## PC O-40:6

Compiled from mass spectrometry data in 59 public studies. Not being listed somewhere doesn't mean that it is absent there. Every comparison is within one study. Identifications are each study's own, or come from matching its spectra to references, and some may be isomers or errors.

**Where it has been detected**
* liver (Mus musculus)  8 studies
* blood plasma (Homo sapiens)  6 studies
* blood serum (Homo sapiens)  5 studies
* blood plasma (Rattus norvegicus)  4 studies
* blood serum (Rattus norvegicus)  3 studies
* C2C12 cells (Mus musculus)  2 studies
* blood serum (Mus musculus)  2 studies
* blood plasma (Mus musculus)  2 studies
* brain (Mus musculus)  2 studies
* heart (Mus musculus)  2 studies
* liver (Rattus norvegicus)  2 studies
* blood serum (Bos taurus)  1 study
* blood plasma (Canis lupus familiaris)  1 study
* skeletal muscle (Danio rerio)  1 study
* HEK293 cells (Homo sapiens)  1 study
* urine (Homo sapiens)  1 study
* melanoma xenograft tumor (Homo sapiens with Mus musculus)  1 study
* 22Rv1 cells (Homo sapiens)  1 study
* induced pluripotent stem cells (Homo sapiens)  1 study
* pluripotent stem cells (Homo sapiens)  1 study
* definitive endoderm (Homo sapiens)  1 study
* anterior foregut endoderm (Homo sapiens)  1 study
* lung progenitor cells (Homo sapiens)  1 study
* hepatocytes (Homo sapiens)  1 study
* brain organoids (Homo sapiens)  1 study
* HepG2 cells (Homo sapiens)  1 study
* prostate cell lines (Homo sapiens)  1 study
* superior frontal grey matter (Homo sapiens)  1 study
* superior frontal white matter (Homo sapiens)  1 study
* superior parietal grey matter (Homo sapiens)  1 study
* superior parietal white matter (Homo sapiens)  1 study
* A375 cells (Homo sapiens)  1 study
* HCT116 spheroids (Homo sapiens)  1 study
* HT-29 spheroids (Homo sapiens)  1 study
* feces (Homo sapiens)  1 study
* MIA PaCa-2 cells (Homo sapiens)  1 study
* blood (Homo sapiens)  1 study
* peritoneal fluid (Homo sapiens)  1 study
* brain (Mesocricetus auratus)  1 study
* adrenal gland (Mus musculus)  1 study
* ear skin (Mus musculus)  1 study
* kidney (Mus musculus)  1 study
* small intestine (Mus musculus)  1 study
* testis (Mus musculus)  1 study
* epididymal adipose tissue (Mus musculus)  1 study
* cerebral cortex (Mus musculus)  1 study
* skeletal muscle (Mus musculus)  1 study
* gastroesophageal junction (Mus musculus)  1 study
* entorhinal cortex (Mus musculus)  1 study
* primary visual cortex (Mus musculus)  1 study
* cortical neurons (Mus musculus)  1 study
* retina (Mus musculus)  1 study
* spinal cord (Mus musculus)  1 study
* lung (Mus musculus)  1 study
* mPDAC1 cells (Mus musculus)  1 study
* pancreatic cancer cells (Mus musculus)  1 study
* blood serum (Oncorhynchus mykiss)  1 study
* hippocampus (Rattus norvegicus)  1 study
* gastrocnemius muscle (Rattus norvegicus)  1 study
* heart (Rattus norvegicus)  1 study
* kidney (Rattus norvegicus)  1 study
* lung (Rattus norvegicus)  1 study

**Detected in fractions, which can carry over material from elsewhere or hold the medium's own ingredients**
* corpus luteum, lipid droplets (Bos taurus)  1 study
* endometrial mesenchymal stem cells, culture medium (Homo sapiens)  1 study
* blood plasma, HDL (Homo sapiens)  1 study
* skeletal muscle, mitochondria (Mus musculus)  1 study

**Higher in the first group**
* long-chain triglyceride ketogenic diet vs control diet [plasma of mice bearing WM3311 human melanoma xenografts]: 1.8-fold (n=10)
* LCT-MCT ketogenic diet vs control diet [plasma of mice bearing WM3311 human melanoma xenografts]: 2-fold (n=10)
* LCT-MCT ketogenic diet vs control diet [plasma of mice bearing WM47 human melanoma xenografts]: 1.6-fold (n=7)
* SCD inhibitor CAY10566 vs vehicle, both on low oleic acid diet [blood plasma of B16F10 melanoma-bearing C57BL/6 mice]: 3-fold (n=6)
* DHA vs vehicle control [C2C12 myoblast cells cultured in high-glucose DMEM with 10% fetal calf serum, bulk lipid extracts]: 3.2-fold (n=3)
* DHA vs vehicle control [C2C12 myoblast cells cultured in high-glucose DMEM with 10% fetal calf serum, pools of 50 FACS-sorted cells]: 4.3-fold (n=3)
* cerulenin (IC50, 48 h) vs control [human HCT 116 colorectal cancer spheroids]: 3.6-fold (n=5)
* Cre-positive (Myrf loss) vs Cre-negative, 12 weeks after tamoxifen [spinal cord of Plp1-iCKO-Myrf mice]: 1.5-fold (n=5)
* 8 weeks of endurance training vs sedentary control [white adipose tissue of adult male F344 rats]: 1.5-fold (n=5)

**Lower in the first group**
* tetracosactide (25 weeks) vs before treatment [blood plasma of fasted adult Beagle dogs in the tetracosactide study]: 1.7-fold (n=6)
* CHCHD10 S55L mutant vs wild type, both on control diet [heart of 75-day-old mice]: 2.3-fold (n=8)
* PFOA vs vehicle [liver of female humanized PPARa mice]: 1.6-fold (n=6)
* PFOA vs vehicle [liver of male humanized PPARa mice]: 2.8-fold (n=5)
* lipid-depleted vs lipid-replete serum, in TIFM [KrasG12D; Trp53-null mouse pancreatic ductal adenocarcinoma cells (mPDAC1) cultured in TIFM]: 2-fold (n=3)
* skeletal muscle Nampt knockout vs wild type, both after acute running [mitochondria isolated from skeletal muscle of adult male mice]: 1.5-fold (n=9)